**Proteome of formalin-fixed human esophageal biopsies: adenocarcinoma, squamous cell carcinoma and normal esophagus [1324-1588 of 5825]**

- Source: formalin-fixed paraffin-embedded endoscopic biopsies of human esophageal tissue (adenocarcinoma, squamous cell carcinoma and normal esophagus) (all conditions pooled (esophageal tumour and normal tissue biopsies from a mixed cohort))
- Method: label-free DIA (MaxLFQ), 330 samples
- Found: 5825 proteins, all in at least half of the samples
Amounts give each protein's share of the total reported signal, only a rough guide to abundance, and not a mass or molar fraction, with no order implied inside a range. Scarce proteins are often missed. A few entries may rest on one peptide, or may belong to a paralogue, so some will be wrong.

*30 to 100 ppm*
- ABCD3 – ATP-binding cassette sub-family D member 3 [P28288]
- ACBD3 – Golgi resident protein GCP60 [Q9H3P7]
- ACOT7 – Cytosolic acyl coenzyme A thioester hydrolase [O00154]
- ACP1 – Low molecular weight phosphotyrosine protein phosphatase [P24666]
- ADAM10 – Disintegrin and metalloproteinase domain-containing protein 10 [O14672]
- ADPRS – ADP-ribosylhydrolase ARH3 [Q9NX46]
- ADSS2 – Adenylosuccinate synthetase isozyme 2 [P30520]
- AGR3 – Anterior gradient protein 3 [Q8TD06]
- AGRN – Agrin [O00468]
- AHNAK2 – Protein AHNAK2 [Q8IVF2]
- AHSA1 – Activator of 90 kDa heat shock protein ATPase homolog 1 [O95433]
- AIMP1 – Aminoacyl tRNA synthase complex-interacting multifunctional protein 1 [Q12904]
- AIP – AH receptor-interacting protein [O00170]
- ALAD – Delta-aminolevulinic acid dehydratase [P13716]
- ALDH1B1 – Aldehyde dehydrogenase X, mitochondrial [P30837]
- AP2B1 – AP-2 complex subunit beta [P63010]
- API5 – Apoptosis inhibitor 5 [Q9BZZ5]
- APOD – Apolipoprotein D [P05090]
- ARHGDIB – Rho GDP-dissociation inhibitor 2 [P52566]
- ARHGEF1 – Rho guanine nucleotide exchange factor 1 [Q92888]
- ARL6IP5 – PRA1 family protein 3 [O75915]
- ASCC3 – Activating signal cointegrator 1 complex subunit 3 [Q8N3C0]
- ASPH – Aspartyl/asparaginyl beta-hydroxylase [Q12797]
- ATP1B1 – Sodium/potassium-transporting ATPase subunit beta-1 [P05026]
- ATP2B4 – Plasma membrane calcium-transporting ATPase 4 [P23634]
- ATP5MG – ATP synthase F(0) complex subunit g, mitochondrial [O75964]
- BCLAF1 – Bcl-2-associated transcription factor 1 [Q9NYF8]
- BDH1 – D-beta-hydroxybutyrate dehydrogenase, mitochondrial [Q02338]
- BROX – BRO1 domain-containing protein BROX [Q5VW32]
- BTF3L4 – Transcription factor BTF3 homolog 4 [Q96K17]
- C5 – Complement C5 [P01031]
- CACYBP – Calcyclin-binding protein [Q9HB71]
- CANT1 – Soluble calcium-activated nucleotidase 1 [Q8WVQ1]
- CASP3 – Caspase-3 [P42574]
- CCDC124 – Coiled-coil domain-containing protein 124 [Q96CT7]
- CCDC6 – Coiled-coil domain-containing protein 6 [Q16204]
- CD2AP – CD2-associated protein [Q9Y5K6]
- CD59 – CD59 glycoprotein [P13987]
- CDC5L – Cell division cycle 5-like protein [Q99459]
- CDIPT – CDP-diacylglycerol--inositol 3-phosphatidyltransferase [O14735]
- CDK11B – Cyclin-dependent kinase 11B [P21127]
- CGN – Cingulin [Q9P2M7]
- CIRBP – Cold-inducible RNA-binding protein [Q14011]
- CLIC4 – Chloride intracellular channel protein 4 [Q9Y696]
- CLUH – Clustered mitochondria protein homolog [O75153]
- CMAS – N-acylneuraminate cytidylyltransferase [Q8NFW8]
- CNP – 2',3'-cyclic-nucleotide 3'-phosphodiesterase [P09543]
- CNPY2 – Protein canopy homolog 2 [Q9Y2B0]
- COPS4 – COP9 signalosome complex subunit 4 [Q9BT78]
- COPS6 – COP9 signalosome complex subunit 6 [Q7L5N1]
- CPSF7 – Cleavage and polyadenylation specificity factor subunit 7 [Q8N684]
- CPT1A – Carnitine O-palmitoyltransferase 1, liver isoform [P50416]
- CPVL – Probable serine carboxypeptidase CPVL [Q9H3G5]
- CSDE1 – Cold shock domain-containing protein E1 [O75534]
- CSNK2A3 – Casein kinase II subunit alpha 3 [Q8NEV1]
- CSNK2B – Casein kinase II subunit beta [P67870]
- CTNNBL1 – Beta-catenin-like protein 1 [Q8WYA6]
- CTSS – Cathepsin S [P25774]
- CYB5A – Cytochrome b5 [P00167]
- CYP2S1 – Cytochrome P450 2S1 [Q96SQ9]
- CYTH2 – Cytohesin-2 [Q99418]
- DDAH1 – N(G),N(G)-dimethylarginine dimethylaminohydrolase 1 [O94760]
- DDAH2 – Putative hydrolase DDAH2 [O95865]
- DDX19A – ATP-dependent RNA helicase DDX19A [Q9NUU7]
- DDX27 – Probable ATP-dependent RNA helicase DDX27 [Q96GQ7]
- DDX46 – Probable ATP-dependent RNA helicase DDX46 [Q7L014]
- DHCR24 – Delta(24)-sterol reductase [Q15392]
- DHRS1 – Dehydrogenase/reductase SDR family member 1 [Q96LJ7]
- DHRS4 – Dehydrogenase/reductase SDR family member 4 [Q9BTZ2]
- DHRS7 – Dehydrogenase/reductase SDR family member 7 [Q9Y394]
- DIABLO – Diablo IAP-binding mitochondrial protein [Q9NR28]
- DLAT – Dihydrolipoyllysine-residue acetyltransferase component of pyruvate dehydrogenase complex, mitochondrial [P10515]
- DMBT1 – Scavenger receptor cysteine-rich domain-containing protein DMBT1 [Q9UGM3]
- DNAJA2 – DnaJ homolog subfamily A member 2 [O60884]
- DNAJC10 – DnaJ homolog subfamily C member 10 [Q8IXB1]
- DNAJC13 – DnaJ homolog subfamily C member 13 [O75165]
- DPP4 – Dipeptidyl peptidase 4 [P27487]
- DRAP1 – Dr1-associated corepressor [Q14919]
- DYSF – Dysferlin [O75923]
- ECHS1 – Enoyl-CoA hydratase, mitochondrial [P30084]
- ECPAS – Proteasome adapter and scaffold protein ECM29 [Q5VYK3]
- EFTUD2 – 116 kDa U5 small nuclear ribonucleoprotein component [Q15029]
- EGFR – Epidermal growth factor receptor [P00533]
- EIF1AX – Eukaryotic translation initiation factor 1A, X-chromosomal [P47813]
- EIF4G2 – Eukaryotic translation initiation factor 4 gamma 2 [P78344]
- EIF5B – Eukaryotic translation initiation factor 5B [O60841]
- EML2 – Echinoderm microtubule-associated protein-like 2 [O95834]
- EPHA2 – Ephrin type-A receptor 2 [P29317]
- EPS8L2 – Epidermal growth factor receptor kinase substrate 8-like protein 2 [Q9H6S3]
- ERAP1 – Endoplasmic reticulum aminopeptidase 1 [Q9NZ08]
- ERGIC1 – Endoplasmic reticulum-Golgi intermediate compartment protein 1 [Q969X5]
- ESYT1 – Extended synaptotagmin-1 [Q9BSJ8]
- FDXR – NADPH:adrenodoxin oxidoreductase, mitochondrial [P22570]
- FGL2 – Fibroleukin [Q14314]
- FKBP10 – Peptidyl-prolyl cis-trans isomerase FKBP10 [Q96AY3]
- FLNC – Filamin-C [Q14315]
- FNTA – Protein farnesyltransferase/geranylgeranyltransferase type-1 subunit alpha [P49354]
- G3BP2 – Ras GTPase-activating protein-binding protein 2 [Q9UN86]
- GALK1 – Galactokinase [P51570]
- GALNT2 – Polypeptide N-acetylgalactosaminyltransferase 2 [Q10471]
- GBE1 – 1,4-alpha-glucan-branching enzyme [Q04446]
- GKN2 – Gastrokine-2 [Q86XP6]
- GLIPR2 – Golgi-associated plant pathogenesis-related protein 1 [Q9H4G4]
- GLOD4 – Glyoxalase domain-containing protein 4 [Q9HC38]
- GOLM1 – Golgi membrane protein 1 [Q8NBJ4]
- GPD2 – Glycerol-3-phosphate dehydrogenase, mitochondrial [P43304]
- GPS1 – COP9 signalosome complex subunit 1 [Q13098]
- GPX3 – Glutathione peroxidase 3 [P22352]
- GSTM3 – Glutathione S-transferase Mu 3 [P21266]
- GTPBP4 – GTP-binding protein 4 [Q9BZE4]
- HDHD3 – Haloacid dehalogenase-like hydrolase domain-containing protein 3 [Q9BSH5]
- HEXA – Beta-hexosaminidase subunit alpha [P06865]
- HMGB3 – High mobility group protein B3 [O15347]
- HMGN1 – Non-histone chromosomal protein HMG-14 [P05114]
- HNRNPD – Heterogeneous nuclear ribonucleoprotein D0 [Q14103]
- HSD17B12 – Very-long-chain 3-oxoacyl-CoA reductase [Q53GQ0]
- HTATIP2 – Protein HTATIP2 [Q9BUP3]
- ICAM3 – Intercellular adhesion molecule 3 [P32942]
- IDE – Insulin-degrading enzyme [P14735]
- IFI16 – Gamma-interferon-inducible protein 16 [Q16666]
- IGHV6-1 – Immunoglobulin heavy variable 6-1 [A0A0B4J1U7]
- IGLV1-47 – Immunoglobulin lambda variable 1-47 [P01700]
- INF2 – Inverted formin-2 [Q27J81]
- IPO7 – Importin-7 [O95373]
- IST1 – IST1 homolog [P53990]
- ITGA2B – Integrin alpha-IIb [P08514]
- ITPR3 – Inositol 1,4,5-trisphosphate-gated calcium channel ITPR3 [Q14573]
- JPT1 – Jupiter microtubule associated homolog 1 [Q9UK76]
- KTN1 – Kinectin [Q86UP2]
- LANCL1 – Glutathione S-transferase LANCL1 [O43813]
- LARP1 – La-related protein 1 [Q6PKG0]
- LBR – Delta(14)-sterol reductase LBR [Q14739]
- LCP2 – Lymphocyte cytosolic protein 2 [Q13094]
- LEMD2 – LEM domain-containing protein 2 [Q8NC56]
- LETM1 – Mitochondrial proton/calcium exchanger protein [O95202]
- LGALS9 – Galectin-9 [O00182]
- LLGL2 – LLGL scribble cell polarity complex component 2 [Q6P1M3]
- LMO7 – LIM domain only protein 7 [Q8WWI1]
- LRP1 – Prolow-density lipoprotein receptor-related protein 1 [Q07954]
- LSR – Lipolysis-stimulated lipoprotein receptor [Q86X29]
- LTBP1 – Latent-transforming growth factor beta-binding protein 1 [Q14766]
- LTBP4 – Latent-transforming growth factor beta-binding protein 4 [Q8N2S1]
- MARCKSL1 – MARCKS-related protein [P49006]
- MCM7 – DNA replication licensing factor MCM7 [P33993]
- MESD – LRP chaperone MESD [Q14696]
- MGAT1 – Alpha-1,3-mannosyl-glycoprotein 2-beta-N-acetylglucosaminyltransferase [P26572]
- MISP – Mitotic interactor and substrate of PLK1 [Q8IVT2]
- MRPS2 – Small ribosomal subunit protein uS2m [Q9Y399]
- MRPS34 – Small ribosomal subunit protein mS34 [P82930]
- MRTO4 – mRNA turnover protein 4 homolog [Q9UKD2]
- MTA2 – Metastasis-associated protein MTA2 [O94776]
- MUC5B – Mucin-5B [Q9HC84]
- MYDGF – Myeloid-derived growth factor [Q969H8]
- NAT10 – RNA cytidine acetyltransferase [Q9H0A0]
- NDUFB10 – NADH dehydrogenase [ubiquinone] 1 beta subcomplex subunit 10 [O96000]
- NDUFS7 – NADH dehydrogenase [ubiquinone] iron-sulfur protein 7, mitochondrial [O75251]
- NME3 – Nucleoside diphosphate kinase 3 [Q13232]
- NOMO3/NOMO1/NOMO2 – BOS complex subunit NOMO3 [P69849]
- NSUN2 – RNA cytosine C(5)-methyltransferase NSUN2 [Q08J23]
- NT5C2 – Cytosolic purine 5'-nucleotidase [P49902]
- NUCKS1 – Nuclear ubiquitous casein and cyclin-dependent kinase substrate 1 [Q9H1E3]
- NUP107 – Nuclear pore complex protein Nup107 [P57740]
- NUP160 – Nuclear pore complex protein Nup160 [Q12769]
- NUP93 – Nuclear pore complex protein Nup93 [Q8N1F7]
- OAS2 – 2'-5'-oligoadenylate synthase 2 [P29728]
- OCIAD2 – OCIA domain-containing protein 2 [Q56VL3]
- PAPSS1 – Bifunctional 3'-phosphoadenosine 5'-phosphosulfate synthase 1 [O43252]
- PARVA – Alpha-parvin [Q9NVD7]
- PCCA – Propionyl-CoA carboxylase alpha chain, mitochondrial [P05165]
- PCK2 – Phosphoenolpyruvate carboxykinase [GTP], mitochondrial [Q16822]
- PEF1 – Peflin [Q9UBV8]
- PEPD – Xaa-Pro dipeptidase [P12955]
- PGM3 – Phosphoacetylglucosamine mutase [O95394]
- PGM5 – Phosphoglucomutase-like protein 5 [Q15124]
- PLS1 – Plastin-1 [Q14651]
- PLXNB2 – Plexin-B2 [O15031]
- PMPCB – Mitochondrial-processing peptidase subunit beta [O75439]
- POLD1 – DNA polymerase delta catalytic subunit [P28340]
- POLR2B – DNA-directed RNA polymerase II subunit RPB2 [P30876]
- PPIH – Peptidyl-prolyl cis-trans isomerase H [O43447]
- PPP1R12A – Protein phosphatase 1 regulatory subunit 12A [O14974]
- PPP2R2A – Serine/threonine-protein phosphatase 2A 55 kDa regulatory subunit B alpha isoform [P63151]
- PRELP – Prolargin [P51888]
- PRKAA1 – 5'-AMP-activated protein kinase catalytic subunit alpha-1 [Q13131]
- PRKAR1A – cAMP-dependent protein kinase type I-alpha regulatory subunit [P10644]
- PRPF40A – Pre-mRNA-processing factor 40 homolog A [O75400]
- PSMB9 – Proteasome subunit beta type-9 [P28065]
- PSMC6 – 26S proteasome regulatory subunit 10B [P62333]
- PSMD11 – 26S proteasome non-ATPase regulatory subunit 11 [O00231]
- PSMD12 – 26S proteasome non-ATPase regulatory subunit 12 [O00232]
- PSMD6 – 26S proteasome non-ATPase regulatory subunit 6 [Q15008]
- PSMD7 – 26S proteasome non-ATPase regulatory subunit 7 [P51665]
- PSMF1 – Proteasome inhibitor PI31 subunit [Q92530]
- PSPC1 – Paraspeckle component 1 [Q8WXF1]
- PTK7 – Inactive tyrosine-protein kinase 7 [Q13308]
- PTPRC – Receptor-type tyrosine-protein phosphatase C [P08575]
- RAB1B – Ras-related protein Rab-1B [Q9H0U4]
- RAB21 – Ras-related protein Rab-21 [Q9UL25]
- RANGAP1 – Ran GTPase-activating protein 1 [P46060]
- RBM12 – RNA-binding protein 12 [Q9NTZ6]
- RELA – Transcription factor p65 [Q04206]
- RHOG – Rho-related GTP-binding protein RhoG [P84095]
- RPL36A – Large ribosomal subunit protein eL42 [P83881]
- RPL39/RPL39P5 – Large ribosomal subunit protein eL39 [P62891]
- RRAS – Ras-related protein R-Ras [P10301]
- RSU1 – Ras suppressor protein 1 [Q15404]
- RTCA – RNA 3'-terminal phosphate cyclase [O00442]
- SAR1A – Small COPII coat GTPase SAR1A [Q9NR31]
- SART3 – Spliceosome associated factor 3, U4/U6 recycling protein [Q15020]
- SCAMP2 – Secretory carrier-associated membrane protein 2 [O15127]
- SCO1 – Protein SCO1 homolog, mitochondrial [O75880]
- SERPINB9 – Serpin B9 [P50453]
- SERPINC1 – Antithrombin-III [P01008]
- SF3A1 – Splicing factor 3A subunit 1 [Q15459]
- SF3A2 – Splicing factor 3A subunit 2 [Q15428]
- SH3BP1 – SH3 domain-binding protein 1 [Q9Y3L3]
- SH3GL1 – Endophilin-A2 [Q99961]
- SH3GLB1 – Endophilin-B1 [Q9Y371]
- SKP1 – S-phase kinase-associated protein 1 [P63208]
- SLC25A1 – Tricarboxylate transport protein, mitochondrial [P53007]
- SLC25A11 – Mitochondrial 2-oxoglutarate/malate carrier protein [Q02978]
- SLC25A12 – Electrogenic aspartate/glutamate antiporter SLC25A12, mitochondrial [O75746]
- SLC25A13 – Electrogenic aspartate/glutamate antiporter SLC25A13, mitochondrial [Q9UJS0]
- SLC44A2 – Choline transporter-like protein 2 [Q8IWA5]
- SLK – STE20-like serine/threonine-protein kinase [Q9H2G2]
- SMU1 – WD40 repeat-containing protein SMU1 [Q2TAY7]
- SNRPA – U1 small nuclear ribonucleoprotein A [P09012]
- SNTB2 – Beta-2-syntrophin [Q13425]
- SNX12 – Sorting nexin-12 [Q9UMY4]
- SORBS3 – Vinexin [O60504]
- SPR – Sepiapterin reductase [P35270]
- SPRR1B – Cornifin-B [P22528]
- SRP68 – Signal recognition particle subunit SRP68 [Q9UHB9]
- SRSF11 – Serine/arginine-rich splicing factor 11 [Q05519]
- SSH3 – Protein phosphatase Slingshot homolog 3 [Q8TE77]
- STAT3 – Signal transducer and activator of transcription 3 [P40763]
- STXBP2 – Syntaxin-binding protein 2 [Q15833]
- SUCLA2 – Succinate--CoA ligase [ADP-forming] subunit beta, mitochondrial [Q9P2R7]
- SULT2B1 – Sulfotransferase 2B1 [O00204]
- TARDBP – TAR DNA-binding protein 43 [Q13148]
- TCEA1 – Transcription elongation factor A protein 1 [P23193]
- TES – Testin [Q9UGI8]
- TFAM – Transcription factor A, mitochondrial [Q00059]
- TFG – Protein TFG [Q92734]
- THRAP3 – Thyroid hormone receptor-associated protein 3 [Q9Y2W1]
- THY1 – Thy-1 membrane glycoprotein [P04216]
- TJP1 – Tight junction protein 1 [Q07157]
- TJP2 – Tight junction protein 2 [Q9UDY2]
- TM9SF3 – Transmembrane 9 superfamily member 3 [Q9HD45]
- TNKS1BP1 – 182 kDa tankyrase-1-binding protein [Q9C0C2]
- TOLLIP – Toll-interacting protein [Q9H0E2]
- TOMM20 – Mitochondrial import receptor subunit TOM20 homolog [Q15388]
- TOMM40 – Mitochondrial import receptor subunit TOM40 homolog [O96008]
- TOP2B – DNA topoisomerase 2-beta [Q02880]
- TOR1AIP1 – Torsin-1A-interacting protein 1 [Q5JTV8]
- TRA2A – Transformer-2 protein homolog alpha [Q13595]
- TRA2B – Transformer-2 protein homolog beta [P62995]
- TSNAX – Translin-associated protein X [Q99598]
- UBR4 – E3 ubiquitin-protein ligase UBR4 [Q5T4S7]
- UBXN1 – UBX domain-containing protein 1 [Q04323]
- UFC1 – Ubiquitin-fold modifier-conjugating enzyme 1 [Q9Y3C8]
- UGT1A6 – UDP-glucuronosyltransferase 1A6 [P19224]
- UQCR10 – Cytochrome b-c1 complex subunit 9 [Q9UDW1]
- VDAC3 – Non-selective voltage-gated ion channel VDAC3 [Q9Y277]
- VPS4A – Vacuolar protein sorting-associated protein 4A [Q9UN37]